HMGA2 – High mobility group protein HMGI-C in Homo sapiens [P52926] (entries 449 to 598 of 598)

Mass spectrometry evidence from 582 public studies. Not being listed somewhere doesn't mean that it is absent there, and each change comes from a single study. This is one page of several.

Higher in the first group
  day 13 of differentiation vs day 0 iPSCs — human Ff-I01 iPSCs differentiated into hepatocyte-like cells in 2D culture — 1.6× (n=3)
  erdafitinib-resistant vs parental — human JMSU1 bladder cancer cells — 10× (n=3)
  chronic BRAF-inhibitor resistant vs parental, both DMSO-treated — human K029A melanoma cells — 26× (n=3)
  imatinib-resistant ImR vs parental K562, both drug-free — human K562 chronic myeloid leukemia cells and their imatinib-resistant derivative ImR — 9.4× (n=4)
  squamous cell carcinoma vs adenocarcinoma — early-stage non-small cell lung cancer tumours — 2.2× (n=32)
  doxycycline-induced expanded PABPN1 (Ala16) vs vehicle — soluble nuclear fraction of human MB135 myoblasts with inducible PABPN1 Ala16 — 1.8× (n=3)
  PLXNB2 siRNA knockdown vs control siRNA, both as clusters — human MDA-MB-231 breast cancer cells — 3.5× (n=3)
  palbociclib (7 days) vs DMSO, in serum-containing medium — human MDA-MB-231 breast cancer cells — 1.7× (n=2)
  palbociclib (7 days) vs DMSO, serum-free medium for the last 24 h — human MDA-MB-231 breast cancer cells — 1.9× (n=3)
  palbociclib (7 days) vs DMSO — serum-free culture medium of human MDA-MB-231 breast cancer cells — 2× (n=3)
  radioresistant vs parental (radiosensitive) — human MDA-MB-231 triple-negative breast cancer cells — 2× (n=3)
  neural progenitor cells vs pluripotent stem cells — neural progenitor cells differentiated from human induced pluripotent stem cells vs human induced pluripotent stem cells — 13× (n=6)
  day 21 neural stem cells vs day 0 iPSCs — 3D neural stem cell spheroids derived from human SBAD2 iPSCs by neural induction vs human SBAD2 induced pluripotent stem cells — 2.5× (n=5)
  EZH2 inhibitor vs DMSO — human OCI-Ly18 diffuse large B cell lymphoma cells — 1.9× (n=4)
  ATG9A knockout vs sgGAL4 control — human OVCAR-8 ovarian cancer cells — 2× (n=3)
  day 59 duct-like organoids vs day 13 pancreatic progenitors — pancreatic cells differentiated in vitro from human embryonic stem cell line HUES8 — 2.2× (n=3)
  doxycycline-induced EWSR1-FLI1 knockdown vs untreated — human POE Ewing sarcoma cells with doxycycline-inducible EWSR1-FLI1 shRNA — 13× (n=3)
  doxycycline-induced EWSR1-FLI1 knockdown vs untreated — human RD-ES Ewing sarcoma cells with doxycycline-inducible EWSR1-FLI1 shRNA — 2.3× (n=3)
  miR-497-5p mimic vs negative control mimic — human RKO colorectal cancer cells — 3.4× (n=3)
  fixed for 20 min (0.3) vs fresh — single human RKO cells — 1.7× (n=17)
  fixed for 20 min (1) vs fresh — single human RKO cells — 1.6× (n=17)
  palbociclib 6 days vs 2 days — human RPE1 cells arrested in G1 with palbociclib — 1.5× (n=3)
  FLCN knockout vs FLCN wild-type — human RPTEC/TERT1 renal proximal tubular epithelial cells — 2.2× (n=3)
  doxycycline-induced EWSR1-FLI1 knockdown vs untreated — human SK-ES-1 Ewing sarcoma cells with doxycycline-inducible EWSR1-FLI1 shRNA — 2.4× (n=3)
  4 days vs 0 min of differentiation — human pluripotent stem cells differentiating into cerebral organoids — 1.4× (n=4)
  8 days vs 0 min of differentiation — human pluripotent stem cells differentiating into cerebral organoids — 1.5× (n=4)
  PMA-differentiated M0 macrophages vs undifferentiated THP-1 monocytes — PMA-differentiated human THP-1 macrophages vs human THP-1 cells — quantified only in M0 (n=3)
  temozolomide for 3 days vs untreated — human U251 glioblastoma cells under continuous temozolomide treatment — 2.2× (n=5)
  temozolomide for 6 days vs untreated — human U251 glioblastoma cells under continuous temozolomide treatment — 3.1× (n=5)
  temozolomide for 10 days vs untreated — human U251 glioblastoma cells under continuous temozolomide treatment — 4.6× (n=5)
  temozolomide for 13 days vs untreated — human U251 glioblastoma cells under continuous temozolomide treatment — 1.9× (n=5)
  temozolomide for 21 days vs untreated — human U251 glioblastoma cells under continuous temozolomide treatment — 2.2× (n=5)
  CPSF6 knockdown vs non-silencing control, both at 39 °C — human U-2 OS osteosarcoma cells — 1.5× (n=4)
  TBXT-inhibiting DARPin D4 vs control DARPin E3_5, both with non-targeting sgRNA — human UM-Chor1 chordoma cells expressing Cas9 — 6.6× (n=3)
  TBXT-inhibiting DARPin D4 vs control DARPin E3_5, both with IGFBP3 knockout — human UM-Chor1 chordoma cells expressing Cas9 — 4.2× (n=3)
  etoposide-resistant WERI-ETOR vs parental WERI-RB1 — human WERI-RB1 retinoblastoma cells — 3.5× (n=5)
  aging vs control — human WI-38 fibroblast cells — 1.7×
  miR-141 overexpression vs scrambled control — human WPMY-1 prostate stromal cells — 1.7× (n=3)

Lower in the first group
  influenza A virus infection (18 h) vs mock — human A549 cells — 4× (n=3)
  osteogenic induction for 14 days vs growth medium (day 0), mock control cells — human ASC/TERT1 adipose-derived mesenchymal stem cells carrying an empty vector — 2.5× (n=3)
  BT-549 triple-negative breast cancer cells vs non-tumorigenic MCF-10A cells — human BT-549 breast cancer cells vs human MCF-10A breast epithelial cells — 12× (n=9)
  PCM554 vs control — human colon cancer epithelial cells in culture — 1.8× (n=3)
  differentiated cells vs stem cells — differentiated epithelial cells of human colon organoids grown in vitro vs stem cells of human colon organoids grown in vitro — 2.4× (n=3)
  14 days of differentiation (PBS) vs undifferentiated — human neural stem cells differentiated in culture for 14 days vs human neural stem cells in culture — 2.4× (n=3)
  rosiglitazone vs solvent control — adipocytes differentiated in culture from stromal vascular fraction cells of human subcutaneous adipose tissue — 1.7× (n=7)
  doxycycline-induced EWSR1-FLI1 knockdown vs untreated — human EW-7 Ewing sarcoma cells with doxycycline-inducible EWSR1-FLI1 shRNA — 1.7× (n=3)
  SBDS siRNA vs AllStars control siRNA, 4 days — human foreskin fibroblast line hFF — 1.3× (n=3)
  naive (passage 12 of conversion) vs primed hESCs — acid-extracted nuclear proteins from human H9 embryonic stem cells — 4.4× (n=4)
  passage 6 of conversion vs primed hESCs — acid-extracted nuclear proteins from human H9 embryonic stem cells — 4.2× (n=4)
  passage 9 of conversion vs primed hESCs — acid-extracted nuclear proteins from human H9 embryonic stem cells — 3.3× (n=4)
  IFNα2a vs untreated, in USP18 knockout — human HAP1 cells — quantified only in KO (n=3)
  gefitinib-resistant HCC827/GR vs parental HCC827 — human HCC827 lung adenocarcinoma cells — 2× (n=3)
  BRG1 knockout after 8 months vs early time point — human HCT116 colorectal cancer cells — 2.2× (n=2)
  MG132 vs DMSO in complete medium — human HEK293T cells — 1.6× (n=4)
  MG132 vs DMSO in cysteine-free medium — human HEK293T cells — 2× (n=4)
  MLN4924 vs DMSO in cysteine-free medium — human HEK293T cells — 1.5× (n=4)
  14 days on 2D polystyrene vs day 0 — CD34-positive hematopoietic stem cells from mobilized peripheral blood of healthy donors, expanded in vitro — 6.4× (n=4)
  14 days on 3D PDMS scaffolds vs day 0 — CD34-positive hematopoietic stem cells from mobilized peripheral blood of healthy donors, expanded in vitro — 5× (n=4)
  testosterone, follistatin and myokine cocktail combined vs untreated — human embryonic stem cell-derived skeletal muscle myotubes (GENEA016 line) differentiated in culture — 1.7× (n=3)
  follistatin vs untreated — human embryonic stem cell-derived skeletal muscle myotubes (GENEA016 line) differentiated in culture — 1.8× (n=3)
  day 2 vs day 0 of neuronal differentiation — H9 human embryonic stem cells differentiating into induced neurons by NGN2 induction — 1.7× (n=2)
  day 4 vs day 0 of neuronal differentiation — H9 human embryonic stem cells differentiating into induced neurons by NGN2 induction — 2× (n=2)
  day 6 vs day 0 of neuronal differentiation — H9 human embryonic stem cells differentiating into induced neurons by NGN2 induction — 2.6× (n=2)
  day 8 vs day 0 of neuronal differentiation — H9 human embryonic stem cells differentiating into induced neurons by NGN2 induction — 2.2× (n=2); this study has 3 more such comparisons
  pro-fibrotic conditions (no bFGF, higher seeding density) vs control (bFGF) — decellularized extracellular matrix deposited by iPSC-derived cardiac fibroblasts — 4.5× (n=3)
  differentiation day 3 (72 h) vs proliferating myoblasts (day -1) — immortalized human KM155C25 skeletal muscle satellite cells — 1.6× (n=3)
  differentiation day 4 (96 h) vs proliferating myoblasts (day -1) — immortalized human KM155C25 skeletal muscle satellite cells — 1.7× (n=3)
  cisplatin-resistant vs cisplatin-sensitive — human MDA-MB-231 triple-negative breast cancer cells — 1.6× (n=3)
  day 120 vs day 40 in hSYN1::dTomato+ neurons — hSYN1::dTomato-positive cells FACS-sorted from telencephalic organoids grown from human H9 dual reporter stem cells — 4× (n=3)
  radioresistant OE33R vs parental radiosensitive OE33P — human OE33 oesophageal adenocarcinoma cells — 3× (n=4)
  RMC-7977 (168 h) vs DMSO — human PANC-1 pancreatic cancer cells — 3.6× (n=3)
  JNJ-64619178 plus indisulam (96 h) vs DMSO — human PSN1 pancreatic cancer cells — 1.6× (n=8)
  STAU1 knockdown vs control — human RD embryonal rhabdomyosarcoma cells — 4.2× (n=3)
  palbociclib alone (enlarged) vs palbociclib plus Torin1 for 6 days — human RPE1 cells arrested in G1 with palbociclib — 1.9× (n=3)
  10 µM TBBPS vs DMSO (8 days) — in vitro differentiated human SGBS adipocytes — 1.5× (n=4)
  10 µM TCBPS vs DMSO (8 days) — in vitro differentiated human SGBS adipocytes — 1.7× (n=4)
  day 60 vs day 40 — intact dorsal forebrain-enriched telencephalic organoids grown from human H9 embryonic stem cells — 1.7× (n=3)
  day 90 vs day 60 — intact dorsal forebrain-enriched telencephalic organoids grown from human H9 embryonic stem cells — 2.5× (n=3)
  2% DMSO vs N2B27 medium without DMSO — human naive pluripotent stem cells differentiated in 2D culture toward trophectoderm — 2.2×

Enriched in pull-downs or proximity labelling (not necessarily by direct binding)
  PHB2-BirA*-Flag pull-down vs BirA*-Flag alone — streptavidin pull-downs from human cultured cells expressing BirA*-Flag fusions — 14× (n=3)
  guanidine-extracted ECM-enriched fraction vs tissue lysis buffer soluble fraction — engineered vascular tissues (fibrin-based 3D hydrogels) from primary human aortic smooth muscle cells, deglycosylated — 9.2× (n=7)
  BioID2-CLUH vs GFP-BioID2 — streptavidin pull-downs of biotinylated proteins from human HCT116 cells — 3.2× (n=3)
  UTP4-GFP pull-down vs control — anti-GFP pull-downs from human HCT116 cells — 4.6× (n=3)
  N-terminal BirA-PAX3-FOXO1 proximity labelling vs BirA alone — streptavidin pull-downs of biotinylated proteins from human HEK293T cells — 7.9× (n=4)
  C-terminal BirA-PAX3-FOXO1 proximity labelling vs BirA alone — streptavidin pull-downs of biotinylated proteins from human HEK293T cells — 8.3× (n=4)
  organic solvent extraction followed by Ti4+-IMAC capture vs total cell lysate — human 293T cells — quantified only in Ti4+-IMAC capture (n=3)
  3xFLAG-DIDO1 pull-down vs empty vector — anti-FLAG pull-downs from human HEK293T cells transiently transfected with 3xFLAG constructs — quantified only in DIDO1 (n=3)
  3xFLAG-DIDO3 pull-down vs empty vector — anti-FLAG pull-downs from human HEK293T cells transiently transfected with 3xFLAG constructs — quantified only in DIDO3 (n=3)
  3xFLAG-DIDO3 ΔSPOC pull-down vs empty vector — anti-FLAG pull-downs from human HEK293T cells transiently transfected with 3xFLAG constructs — quantified only in DIDO3 ΔSPOC (n=3)
  IFNAR1-TurboID vs Lyn11-GFP-TurboID, both with IFN-α2 for 20 min — streptavidin pull-downs of biotinylated proteins from human MRC-5/hTERT lung fibroblasts expressing TurboID fusions — quantified only in IFNAR1 20 min (n=3)
  IFNAR1-TurboID vs Lyn11-GFP-TurboID, both with IFN-α2 for 60 min — streptavidin pull-downs of biotinylated proteins from human MRC-5/hTERT lung fibroblasts expressing TurboID fusions — quantified only in IFNAR1 60 min (n=3)
  IRF9-TurboID vs TurboID-GFP, both with IFN-α2 for 20 min — streptavidin pull-downs of biotinylated proteins from human MRC-5/hTERT lung fibroblasts expressing TurboID fusions — quantified only in IRF9 20 min (n=3)
  IRF9-TurboID vs TurboID-GFP, both with IFN-α2 for 120 min — streptavidin pull-downs of biotinylated proteins from human MRC-5/hTERT lung fibroblasts expressing TurboID fusions — quantified only in IRF9 120 min (n=3)
  3D spheres enriched for cancer stem cells vs adherent 2D culture — primary high-grade serous ovarian cancer cells derived from patient ascites and cultured ex vivo — 4.6× (n=10)

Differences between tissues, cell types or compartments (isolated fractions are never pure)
  nucleus vs cytoplasm in mock-infected cells — Homo sapiens cultured cells — 23× higher (n=4)
  cultured fibroblasts vs cultured keratinocytes — Homo sapiens — 5.3× lower (n=5)
  embryonic stem cells vs foreskin fibroblasts — Homo sapiens — 2.6× lower (n=3)
  FOXJ1-positive vs FOXJ1-negative epithelium — laser-microdissected epithelial cells from human fallopian tube lesions and high-grade serous carcinoma — 2.6× higher (n=25)
  nuclear vs cytoplasmic fraction, mock-infected — Homo sapiens foreskin fibroblasts — 3.3× lower (n=3)
  HepG2 cells vs PH5CH hepatocytes — Homo sapiens — 3.7× higher (n=3)
  HLE cells vs PH5CH hepatocytes — Homo sapiens — 11× higher (n=3)
  HT-29 cells vs iPSCs — Homo sapiens — 8× lower (n=3)
  hiPS cells vs HEK293 cells, both carrying inducible KRAB-dCas9 — Homo sapiens — 2.3× higher (n=3)
  KURAMOCHI vs NIHOVCAR3 cells — Homo sapiens — 2× lower (n=6)
  nucleus vs whole cell input — human neural stem cells — 21× higher (n=4)
  nucleus vs cytosol — human neural stem cells — 56× higher (n=4)
  hSYN1::dTomato+ neurons vs SOX2::EGFP+ progenitors at day 40 — Homo sapiens — 1.4× lower (n=3)
  RKO cells vs iPSCs — Homo sapiens — 4.2× lower (n=3)

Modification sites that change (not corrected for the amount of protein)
  K26 acetylation (P52926): MS-275 (3 µM, 6 h) vs untreated — human HAP1 cells — 1.5× higher (n=3)
  K26 acetylation (P52926): MS-275 (3 µM, 24 h) vs untreated — human HAP1 cells — 4.1× higher (n=3)
  K26 acetylation (P52926): HDAC3 knockout with catalytically inactive HDAC3 vs wild type — human HAP1 cells — 2.6× higher (n=3)
  K74 acetylation (P52926): MS-275 (3 µM, 24 h) vs untreated — human HAP1 cells — 1.4× higher (n=3)
  K74 acetylation (P52926): HDAC3 knockout with catalytically inactive HDAC3 vs wild type — human HAP1 cells — 2.2× higher (n=3)
  K90 acetylation (P52926): MS-275 (3 µM, 6 h) vs untreated — human HAP1 cells — 1.4× higher (n=3)
  K90 acetylation (P52926): MS-275 (3 µM, 24 h) vs untreated — human HAP1 cells — 2.8× higher (n=3)
  K90 acetylation (P52926): HDAC3 knockout with catalytically inactive HDAC3 vs wild type — human HAP1 cells — 2.5× higher (n=3)
  S101 phosphorylation (P52926): monkeypox virus infection (24 h) vs mock — human foreskin fibroblast HFF-1 cells — 2.7× lower (n=5)
  S101 phosphorylation (P52926): LB-100 (4 µM, 12 h) vs untreated — human SW-480 colorectal adenocarcinoma cells — 1.9× lower (n=4)
  S101 and/or S102 phosphorylation (P52926): USP7 inhibitor (4 h) vs untreated — human retinal pigment epithelial cells — 1.5× lower (n=2)
  S101 and/or S102 phosphorylation (P52926): okadaic acid vs untreated — human retinal pigment epithelial cells — 1.8× lower (n=3)
  S102 phosphorylation (P52926): vvDD-IL2 vaccinia virus infection vs mock — human PANC-1 pancreatic carcinoma cells — 1.3× higher (n=4)
  S102 phosphorylation (P52926): SP600125 (10 µM, 48 h) vs DMSO — human U2OS cells — 1.4× higher (n=3)
  S105 phosphorylation (P52926): monkeypox virus infection (24 h) vs mock — human foreskin fibroblast HFF-1 cells — 2.9× lower (n=5)
  S105 phosphorylation (P52926): USP7 inhibitor (2 h) vs untreated — human retinal pigment epithelial cells — 1.3× lower (n=3)
  S105 phosphorylation (P52926): USP7 inhibitor (4 h) vs untreated — human retinal pigment epithelial cells — 1.5× lower (n=2)
  S105 phosphorylation (P52926): okadaic acid vs untreated — human retinal pigment epithelial cells — 1.9× lower (n=3)
  S105 phosphorylation (P52926): LB-100 (4 µM, 12 h) vs untreated — human SW-480 colorectal adenocarcinoma cells — 1.9× lower (n=4)
  S105 phosphorylation (P52926): MRTX1257 (24 h) vs DMSO — human SW837 colorectal cancer cells — 1.9× higher (n=4)
  S105 phosphorylation (P52926): MRTX1257 (72 h) vs DMSO — human SW837 colorectal cancer cells — 2.1× higher (n=4)
  S12 phosphorylation (P52926): vvDD-IL2 vaccinia virus infection vs mock — human PANC-1 pancreatic carcinoma cells — 4.3× higher (n=4)
  S14 phosphorylation (P52926): vvDD-IL2 vaccinia virus infection vs mock — human PANC-1 pancreatic carcinoma cells — 2.9× higher (n=4)
  S2 phosphorylation (P52926): vvDD-IL2 vaccinia virus infection vs mock — human PANC-1 pancreatic carcinoma cells — 4.8× higher (n=4)
  S44 phosphorylation (P52926): hypoxia and glucose deprivation vs normoxia and glucose-replete — human 5637 bladder cancer cells — 2× lower (n=3)
  S44 phosphorylation (P52926): CT45 siRNA vs control siRNA, untreated — human 59M ovarian cancer cells — 1.8× lower (n=4)
  S44 phosphorylation (P52926): RICTOR shRNA vs scrambled shRNA, both not irradiated — human ACHN kidney cancer cells with RICTOR shRNA vs human ACHN kidney cancer cells with scrambled shRNA — 3× lower (n=4)
  S44 phosphorylation (P52926): MRTX1257 (24 h) vs DMSO — human NCI-H358 lung cancer cells — 1.7× lower (n=4)
  S44 phosphorylation (P52926): calcium ionophore-derived EVs (30 min) vs PBS — human HMEC-1 microvascular endothelial cells — 1.8× higher (n=3)
  S44 phosphorylation (P52926): erdafitinib-resistant vs parental — human JMSU1 bladder cancer cells — 15× higher (n=3)
  S44 phosphorylation (P52926): cisplatin for 24 h vs untreated, V5 control cells — human OVCAR5 ovarian cancer cells — 1.6× lower (n=4)
  S44 phosphorylation (P52926): USP7 inhibitor (4 h) vs untreated — human retinal pigment epithelial cells — 1.4× lower (n=2)
  S44 phosphorylation (P52926): okadaic acid vs untreated — human retinal pigment epithelial cells — 1.5× lower (n=3)
  S44 phosphorylation (P52926): DYRK1B-SFB overexpression (doxycycline, 36 h) vs DYRK1B control line — human RPE1 epithelial cells — 2× lower (n=2)
  S44 phosphorylation (P52926): DYRK1A(WT)-SFB overexpression vs parental — human RPE-1 retinal pigment epithelial cells — 1.9× lower (n=4)
  S44 phosphorylation (P52926): kinase-dead DYRK1A(K188R)-SFB vs wild-type DYRK1A-SFB overexpression — human RPE-1 retinal pigment epithelial cells — 2.2× higher (n=4)
  S44 phosphorylation (P52926): 2 µM rosiglitazone vs solvent control — differentiated human SGBS adipocytes at day 12 — 1.5× lower (n=4)
  S44 phosphorylation (P52926): MRTX1257 (24 h) vs DMSO — human SW837 colorectal cancer cells — 1.4× lower (n=4)
  S44 phosphorylation (P52926): MRTX1257 (72 h) vs DMSO — human SW837 colorectal cancer cells — 1.6× lower (n=4)
  T100 phosphorylation (P52926): vvDD-IL2 vaccinia virus infection vs mock — human PANC-1 pancreatic carcinoma cells — 1.3× higher (n=4)
  T13 phosphorylation (P52926): vvDD-IL2 vaccinia virus infection vs mock — human PANC-1 pancreatic carcinoma cells — 2.1× higher (n=4)
  T97 phosphorylation (P52926): vvDD-IL2 vaccinia virus infection vs mock — human PANC-1 pancreatic carcinoma cells — 1.3× higher (n=4)